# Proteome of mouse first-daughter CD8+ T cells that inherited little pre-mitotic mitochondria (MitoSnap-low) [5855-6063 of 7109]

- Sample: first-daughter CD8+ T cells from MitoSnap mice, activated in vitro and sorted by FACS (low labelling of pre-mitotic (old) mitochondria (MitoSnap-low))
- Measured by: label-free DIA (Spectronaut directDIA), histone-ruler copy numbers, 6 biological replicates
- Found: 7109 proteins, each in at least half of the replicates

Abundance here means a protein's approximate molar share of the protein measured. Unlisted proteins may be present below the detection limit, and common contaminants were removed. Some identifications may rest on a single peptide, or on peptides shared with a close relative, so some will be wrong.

gene name	description	abundance (ppm)	detected in
Rusc1	AP-4 complex accessory subunit RUSC1	1.2	6/6
Rnf138	E3 ubiquitin-protein ligase RNF138	1.1	6/6
Hpd	4-hydroxyphenylpyruvate dioxygenase	1.1	4/6
Mdm4	Protein Mdm4	1.1	6/6
Rnf13	E3 ubiquitin-protein ligase RNF13	1.1	6/6
Rufy3	Protein RUFY3	1.1	6/6
Oasl1	2'-5'-oligoadenylate synthase-like protein 1	1.1	6/6
Casp8ap2	CASP8-associated protein 2	1.1	6/6
Smim11	Small integral membrane protein 11	1.1	5/6
Ccp110	Centriolar coiled-coil protein of 110 kDa	1.1	6/6
Trim59	Tripartite motif-containing protein 59	1.1	6/6
Slc30a6	Zinc transporter 6	1.1	6/6
Ddx59	Probable ATP-dependent RNA helicase DDX59	1.1	6/6
Grn	Progranulin	1.1	6/6
Il1rap	Interleukin-1 receptor accessory protein	1.1	6/6
Tp53	Cellular tumor antigen p53	1.1	5/6
Prnp	Major prion protein	1.1	5/6
Tfb2m	Dimethyladenosine transferase 2, mitochondrial	1.1	6/6
Smdt1	Essential MCU regulator, mitochondrial	1.1	3/6
Wdr62	WD repeat-containing protein 62	1.1	6/6
Dpp8	Dipeptidyl peptidase 8	1.1	6/6
Tti2	TELO2-interacting protein 2	1.1	6/6
Znf263	Zinc finger protein 263	1.1	6/6
Phrf1	PHD and RING finger domain-containing protein 1	1.1	6/6
Csprs	Component of Sp100-rs	1.1	6/6
Tyk2	Non-receptor tyrosine-protein kinase TYK2	1.1	6/6
Usp28	Ubiquitin carboxyl-terminal hydrolase 28	1.1	6/6
Hps6	BLOC-2 complex member HPS6	1.1	5/6
Gabpb1	GA-binding protein subunit beta-1	1.1	6/6
Tmem9	Proton-transporting V-type ATPase complex assembly regulator TMEM9	1.1	5/6
Ddx11	ATP-dependent DNA helicase DDX11	1.1	6/6
Rlig1	RNA ligase 1	1.1	3/6
Renbp	N-acylglucosamine 2-epimerase	1.1	6/6
Usp1	Ubiquitin carboxyl-terminal hydrolase 1	1.1	6/6
Eeig1	Early estrogen-induced gene 1 protein	1.1	6/6
Pde7a	High affinity 3',5'-cyclic-AMP phosphodiesterase 7A	1.1	4/6
Cbx2	Chromobox protein homolog 2	1.1	6/6
Sinhcaf	SIN3-HDAC complex-associated factor	1.1	5/6
Slc25a33	Solute carrier family 25 member 33	1.1	6/6
Xpc	DNA repair protein complementing XP-C cells homolog	1.1	6/6
Slc23a2	Solute carrier family 23 member 2	1.1	6/6
Wdr45b	WD repeat domain phosphoinositide-interacting protein 3	1.1	6/6
Eomes	Eomesodermin homolog	1.1	5/6
Ndor1	NADPH-dependent diflavin oxidoreductase 1	1.1	6/6
Ago3	Protein argonaute-3	1.1	6/6
Gpt2	Alanine aminotransferase 2	1.1	6/6
Cenpo	Centromere protein O	1.1	4/6
Cep152	Centrosomal protein of 152 kDa	1.1	6/6
Selenow	Selenoprotein W	1.1	6/6
Nsd1	Histone-lysine N-methyltransferase, H3 lysine-36 specific	1.1	6/6
Lin7a	Protein lin-7 homolog A	1.1	6/6
Nme6	Nucleoside diphosphate kinase 6	1.1	4/6
Selenoo	Protein adenylyltransferase SelO, mitochondrial	1.1	6/6
Rybp	RING1 and YY1-binding protein	1.1	6/6
Hacl1	2-hydroxyacyl-CoA lyase 1	1.1	5/6
Lrp10	Low-density lipoprotein receptor-related protein 10	1.1	5/6
Wdr81	WD repeat-containing protein 81	1.1	6/6
Actr6	Actin-related protein 6	1.1	6/6
Grik5	Glutamate receptor ionotropic, kainate 5	1.1	5/6
Ndufaf6	NADH dehydrogenase (ubiquinone) complex I, assembly factor 6	1.1	5/6
Tm2d3	TM2 domain-containing protein 3	1.1	6/6
Ppp3cc	Serine/threonine-protein phosphatase 2B catalytic subunit gamma isoform	1.1	6/6
Cox10	Protoheme IX farnesyltransferase, mitochondrial	1.1	5/6
Klc3	Kinesin light chain 3	1.1	6/6
Plxdc2	Plexin domain-containing protein 2	1.1	4/6
Slc5a3	Sodium/myo-inositol cotransporter	1.1	6/6
Marf1	Meiosis regulator and mRNA stability factor 1	1	6/6
Tor3a	Torsin-3A	1	6/6
Gm4922	Sperm motility kinase Z	1	6/6
Lin54	Protein lin-54 homolog	1	6/6
Sec14l1	SEC14-like protein 1	1	6/6
Snx18	Sorting nexin-18	1	6/6
Gls2	Glutaminase liver isoform, mitochondrial	1	6/6
Tmem164	Transmembrane protein 164	1	6/6
Eapp	E2F-associated phosphoprotein	1	6/6
Mms22l	Protein MMS22-like	1	6/6
Zdhhc3	Palmitoyltransferase ZDHHC3	1	6/6
Fam91a1	Protein FAM91A1	1	6/6
Znf865	Zinc finger protein 865	1	6/6
Tst	Thiosulfate sulfurtransferase	1	5/6
Urgcp	Up-regulator of cell proliferation	1	6/6
Trmt44	Probable tRNA (uracil-O(2)-)-methyltransferase	1	6/6
Gna11	Guanine nucleotide-binding protein subunit alpha-11	1	6/6
Usp18	Ubl carboxyl-terminal hydrolase 18	1	5/6
Soat2	Sterol O-acyltransferase 2	1	6/6
Msl2	E3 ubiquitin-protein ligase MSL2	1	6/6
Smpd2	Sphingomyelin phosphodiesterase 2	1	6/6
Rbp1	Retinol-binding protein 1	1	4/6
Rbks	Ribokinase	1	6/6
Dhrs11	Dehydrogenase/reductase SDR family member 11	1	6/6
Esr1	Estrogen receptor	1	3/6
Tnik	Traf2 and NCK-interacting protein kinase	1	6/6
Tmem186	Transmembrane protein 186	1	4/6
Slc39a14	Metal cation symporter ZIP14	1	6/6
Znf431	Zinc finger protein 431	1	6/6
Pan2	PAN2-PAN3 deadenylation complex catalytic subunit Pan2	1	6/6
Kdelr1	ER lumen protein-retaining receptor 1	1	5/6
Sorl1	Sortilin-related receptor	1	6/6
Ptdss2	Phosphatidylserine synthase 2	1	6/6
Cypt1	Cysteine-rich perinuclear theca protein 1	1	4/6
Pex10	Peroxisome biogenesis factor 10	1	6/6
Ugt1a9/Ugt1a7	UDP-glucuronosyltransferase 1A9	1	5/6
Pbx2	Pre-B-cell leukemia transcription factor 2	1	5/6
Myh14	Myosin-14	1	6/6
Oxr1	Oxidation resistance protein 1	1	5/6
Esco1	N-acetyltransferase ESCO1	1	6/6
Tmem205	Transmembrane protein 205	1	3/6
Coq8b	Atypical kinase COQ8B, mitochondrial	1	6/6
Atg2a	Autophagy-related protein 2 homolog A	1	6/6
Itgae	Integrin alpha-E	1	5/6
Smpdl3a	Cyclic GMP-AMP phosphodiesterase SMPDL3A	1	6/6
Adck1	AarF domain-containing protein kinase 1	1	6/6
Map3k2	Mitogen-activated protein kinase kinase kinase 2	0.99	6/6
Prkag2	5'-AMP-activated protein kinase subunit gamma-2	0.99	6/6
Pdp1	[Pyruvate dehydrogenase [acetyl-transferring]]-phosphatase 1, mitochondrial	0.99	5/6
Mtrfr	Mitochondrial translation release factor in rescue	0.99	3/6
Ptpn12	Tyrosine-protein phosphatase non-receptor type 12	0.99	6/6
Zfp292	Zinc finger protein 292	0.99	6/6
Mbnl3	Muscleblind-like protein 3	0.99	6/6
Angptl3	Angiopoietin-related protein 3	0.99	5/6
Gnptg	N-acetylglucosamine-1-phosphotransferase subunit gamma	0.99	6/6
Znf654	Zinc finger protein 654	0.98	6/6
Smad1	Mothers against decapentaplegic homolog 1	0.98	6/6
Cdk5rap2	CDK5 regulatory subunit-associated protein 2	0.98	6/6
Plcb2	1-phosphatidylinositol 4,5-bisphosphate phosphodiesterase beta-2	0.98	6/6
Mgme1	Mitochondrial genome maintenance exonuclease 1	0.98	5/6
Cinp	Cyclin-dependent kinase 2-interacting protein	0.98	6/6
Cd274	Programmed cell death 1 ligand 1	0.98	6/6
Nudt14	Uridine diphosphate glucose pyrophosphatase NUDT14	0.98	5/6
Eif2ak3	Eukaryotic translation initiation factor 2-alpha kinase 3	0.98	6/6
Dcaf15	DDB1- and CUL4-associated factor 15	0.97	6/6
Elf4	ETS-related transcription factor Elf-4	0.97	6/6
Kansl2	KAT8 regulatory NSL complex subunit 2	0.97	6/6
Csnk1g1	Casein kinase I isoform gamma-1	0.97	6/6
Cenph	Centromere protein H	0.97	4/6
Aldh1l1	Cytosolic 10-formyltetrahydrofolate dehydrogenase	0.97	6/6
Bub1	Mitotic checkpoint serine/threonine-protein kinase BUB1	0.96	6/6
Entpd6	Ectonucleoside triphosphate diphosphohydrolase 6	0.96	6/6
Plxna2	Plexin-A2	0.96	6/6
Kif14	Kinesin-like protein KIF14	0.96	6/6
Nfic	Nuclear factor 1 C-type	0.96	6/6
Serinc1	Serine incorporator 1	0.96	6/6
H2bc3	Histone H2B type 1-B	0.95	6/6
Retreg1	Reticulophagy regulator 1	0.95	6/6
Tulp3	Tubby-related protein 3	0.95	6/6
Eif2ak4	eIF-2-alpha kinase GCN2	0.95	6/6
Brip1	Fanconi anemia group J protein homolog	0.95	6/6
Banp	Protein BANP	0.95	6/6
Il17ra	Interleukin-17 receptor A	0.95	5/6
Kdm5a	Lysine-specific demethylase 5A	0.95	6/6
Sec22a	Vesicle-trafficking protein SEC22a	0.94	6/6
Gatm	Glycine amidinotransferase, mitochondrial	0.94	5/6
Acad10	Acyl-CoA dehydrogenase family member 10	0.94	6/6
Slc28a2	Sodium/nucleoside cotransporter 2	0.94	5/6
Rad17	Cell cycle checkpoint protein RAD17	0.94	6/6
Nudt7	Peroxisomal coenzyme A diphosphatase NUDT7	0.94	6/6
Zhx1	Zinc fingers and homeoboxes protein 1	0.94	6/6
Sft2d2	Vesicle transport protein SFT2B	0.94	5/6
Abhd13	Protein ABHD13	0.94	6/6
Nefh	Neurofilament heavy polypeptide	0.94	6/6
Poc5	Centrosomal protein POC5	0.94	6/6
Lrriq4	Leucine-rich repeat and IQ domain-containing protein 4	0.93	6/6
Idnk	Probable gluconokinase	0.93	4/6
Sin3b	Paired amphipathic helix protein Sin3b	0.93	6/6
Pnisr	Arginine/serine-rich protein PNISR	0.93	6/6
Tbc1d2b	TBC1 domain family member 2B	0.93	6/6
Lrrc14	Leucine-rich repeat-containing protein 14	0.93	6/6
St6galnac4	Alpha-N-acetyl-neuraminyl-2,3-beta-galactosyl-1,3-N-acetyl-galactosaminide alpha-2,6-sialyltransferase	0.92	6/6
Map3k3	Mitogen-activated protein kinase kinase kinase 3	0.92	6/6
Scap	Sterol regulatory element-binding protein cleavage-activating protein	0.92	6/6
Mfn1	Mitofusin-1	0.92	6/6
B3gat3	Galactosylgalactosylxylosylprotein 3-beta-glucuronosyltransferase 3	0.92	6/6
Fam193a	Protein FAM193A	0.92	6/6
Tbc1d20	TBC1 domain family member 20	0.92	6/6
Pdcd7	Programmed cell death protein 7	0.92	6/6
Lhfpl4	LHFPL tetraspan subfamily member 4 protein	0.92	6/6
Man1b1	Endoplasmic reticulum mannosyl-oligosaccharide 1,2-alpha-mannosidase	0.91	6/6
Cdh6	Cadherin-6	0.91	4/6
Tfpt	TCF3 fusion partner homolog	0.91	6/6
Wwp2	NEDD4-like E3 ubiquitin-protein ligase WWP2	0.91	6/6
Rinl	Ras and Rab interactor-like protein	0.91	6/6
Rrn3	RNA polymerase I-specific transcription initiation factor RRN3	0.9	6/6
Arhgap12	Rho GTPase-activating protein 12	0.9	6/6
Dmd	Dystrophin	0.9	6/6
Alkbh4	Alpha-ketoglutarate-dependent dioxygenase alkB homolog 4	0.9	5/6
Aplf	Aprataxin and PNK-like factor	0.9	6/6
Birc3	Baculoviral IAP repeat-containing protein 3	0.9	5/6
Gba2	Non-lysosomal glucosylceramidase	0.9	6/6
Cry1	Cryptochrome-1	0.89	6/6
Mastl	Serine/threonine-protein kinase greatwall	0.89	5/6
Mtcl1	Microtubule cross-linking factor 1	0.89	5/6
Znf131	Zinc finger protein 131	0.89	6/6
Dapk2	Death-associated protein kinase 2	0.89	6/6
Mfsd1	Lysosomal dipeptide transporter MFSD1	0.89	6/6
Znf182	Zinc finger protein 182	0.89	6/6
Pigh	Phosphatidylinositol N-acetylglucosaminyltransferase subunit H	0.88	5/6
Prr14	Proline-rich protein 14	0.88	6/6
Zfp809	Zinc finger protein 809	0.88	6/6
Nagk	N-acetyl-D-glucosamine kinase	0.88	6/6
Mst1	Hepatocyte growth factor-like protein	0.88	4/6
Epb41l3	Band 4.1-like protein 3	0.88	6/6
Snapc1	snRNA-activating protein complex subunit 1	0.88	6/6
Map2k5	Dual specificity mitogen-activated protein kinase kinase 5	0.88	6/6
Diaph2	Protein diaphanous homolog 2	0.87	6/6
Abcb8	Mitochondrial potassium channel ATP-binding subunit	0.87	5/6
Mtbp	Mdm2-binding protein	0.87	6/6
Cep350	Centrosome-associated protein 350	0.87	6/6
Spag5	Sperm-associated antigen 5	0.87	6/6
Afdn	Afadin	0.87	6/6